Title: Homo sapiens Transcription factor SOX-3 (SOX3)

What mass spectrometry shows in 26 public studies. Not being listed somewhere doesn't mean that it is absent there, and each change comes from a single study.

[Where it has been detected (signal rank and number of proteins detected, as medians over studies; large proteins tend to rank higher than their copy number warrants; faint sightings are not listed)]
- frontal lobe [#640 of 3000 (1 study)]
- neural progenitor cells [#1100 of 7300 (3 studies, 520 to 1200)]
- neural stem cells [#1700 of 8400 (2 studies, 1300 to 2100)]
- glioblastoma stem cells [#1800 of 3400 (1 study)]
- iPSC-derived neuronal cells [#2600 of 7600 (1 study)]
- neural stem cell spheroids [#1700 of 2600 (1 study)]
- brainstem organoids [#1800 of 3000 (1 study)]
- double-positive cells [#2500 of 5800 (1 study)]
- neurons [#2700 of 5800 (1 study)]
- embryonic stem cells [#3700 of 9300 (2 studies, 2000 to 5500)]
- pluripotent stem cell-derived neurons [#2800 of 4100 (1 study)]
- embryoid bodies [#4000 of 7200 (1 study)]
- induced pluripotent stem cells [#5000 of 7900 (5 studies, 3800 to 5100)]

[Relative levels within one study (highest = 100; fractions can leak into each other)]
- esophagus cancer cell lines 100, pleura cancer cell lines 12
- embryoid bodies 100, embryonic stem cells 70, foreskin fibroblasts 25
- fractions of neural stem cells: nucleus 100, whole 34, cytosol 16

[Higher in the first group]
- embryoid bodies vs iPSCs — embryoid bodies differentiated from human hi12 iPSCs vs human hi12 induced pluripotent stem cells — 1.6-fold (n=3)
- embryoid body differentiation vs undifferentiated stem cells — embryoid bodies differentiated from human H9 embryonic stem cells vs human H9 embryonic stem cells — 1.4-fold (n=3)
- 5 µM FRB56 vs untreated — patient-derived GNS166 glioma stem cells cultured as adherent neural stem cell cultures — 1.7-fold (n=4)
- day 21 neural stem cells vs day 0 iPSCs — 3D neural stem cell spheroids derived from human SBAD2 iPSCs by neural induction vs human SBAD2 induced pluripotent stem cells — quantified only in D21 control (n=5)
- 12 h after enzymatic dissociation vs undissociated monolayer — human induced pluripotent stem cell-derived retinal pigment epithelium monolayers — 2.4-fold (n=3)
- 1 day vs 0 min of differentiation — human pluripotent stem cells differentiating into cerebral organoids — 1.4-fold (n=4)
- 4 days vs 0 min of differentiation — human pluripotent stem cells differentiating into cerebral organoids — 4.6-fold (n=4)
- 8 days vs 0 min of differentiation — human pluripotent stem cells differentiating into cerebral organoids — 7.9-fold (n=4)

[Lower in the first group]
- cortical organoids (IDMA medium) vs undifferentiated iPSCs — 10-week cortical organoids differentiated from human induced pluripotent stem cells vs human induced pluripotent stem cells (UCLiOO017-A-1 line) — quantified only in iPSC (n=3)
- DAP5 shRNA knockdown vs non-targeting shRNA — human H9 embryonic stem cells grown on Matrigel after passage on mouse feeder fibroblasts — 1.9-fold (n=4)
- Ngn2-induced neurons (18 days) vs hiPSCs — human hiPSC-derived Ngn2-induced neurons vs human hiPSCs — 8.2-fold (n=2)
- ATG12 knockout vs wild type — day-12 induced neurons derived from human H9 embryonic stem cells — 1.7-fold (n=4)
- day 17 of differentiation vs day 0 — human induced pluripotent stem cells differentiated into keratinocytes in culture — quantified only in Day 0 (n=5)
- day 3 of neuronal differentiation vs undifferentiated iPSCs — human KOLF2.1J iPSCs differentiated into neurons in culture — 6.8-fold (n=5)
- day 7 of neuronal differentiation vs undifferentiated iPSCs — human KOLF2.1J iPSCs differentiated into neurons in culture — quantified only in day 0 (n=5)
- day 10 of neuronal differentiation vs undifferentiated iPSCs — human KOLF2.1J iPSCs differentiated into neurons in culture — quantified only in day 0 (n=5)
- day 14 of neuronal differentiation vs undifferentiated iPSCs — human KOLF2.1J iPSCs differentiated into neurons in culture — quantified only in day 0 (n=5); this study has 2 more such comparisons
- day 11 of differentiation vs day 0 iPSCs — human Ff-I01 iPSCs differentiated into hepatocyte-like cells in 2D culture — 13-fold (n=3)
- long-term estrogen-deprived (LTED) vs parental, both serum-starved and unstimulated — human MCF7 breast cancer cells — quantified only in parental 0 min (n=3)

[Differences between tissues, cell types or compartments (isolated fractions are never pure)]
- nucleus vs whole cell input — human neural stem cells — 2.5-fold higher (n=4)
- nucleus vs cytosol — human neural stem cells — 4.8-fold higher (n=4)
- hSYN1::dTomato+ neurons vs SOX2::EGFP+ progenitors at day 40 — Homo sapiens — 2.4-fold lower (n=3)
- hSYN1::dTomato+ neurons vs SOX2::EGFP+ progenitors at day 60 — Homo sapiens — 3.6-fold lower (n=3)
- hSYN1::dTomato+ neurons vs SOX2::EGFP+ progenitors at day 90 — Homo sapiens — 1.9-fold lower (n=3)
- hSYN1::dTomato+ neurons vs SOX2::EGFP+ progenitors at day 120 — Homo sapiens — 1.3-fold lower (n=3)

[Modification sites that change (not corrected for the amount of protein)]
- S13 phosphorylation (P41225): 1 day vs 0 min of differentiation — human pluripotent stem cells differentiating into cerebral organoids — 1.8-fold higher (n=4)
- S13 phosphorylation (P41225): 4 days vs 0 min of differentiation — human pluripotent stem cells differentiating into cerebral organoids — 5.5-fold higher (n=4)
- S13 phosphorylation (P41225): 8 days vs 0 min of differentiation — human pluripotent stem cells differentiating into cerebral organoids — 7.4-fold higher (n=4)
- S380 phosphorylation (P41225): 4 days vs 0 min of differentiation — human pluripotent stem cells differentiating into cerebral organoids — 2.4-fold higher (n=4)
- S380 phosphorylation (P41225): 8 days vs 0 min of differentiation — human pluripotent stem cells differentiating into cerebral organoids — 3.1-fold higher (n=4)
- T90 phosphorylation (P41225): 4 days vs 0 min of differentiation — human pluripotent stem cells differentiating into cerebral organoids — 3.6-fold higher (n=4)
- T90 phosphorylation (P41225): 8 days vs 0 min of differentiation — human pluripotent stem cells differentiating into cerebral organoids — 5.4-fold higher (n=4)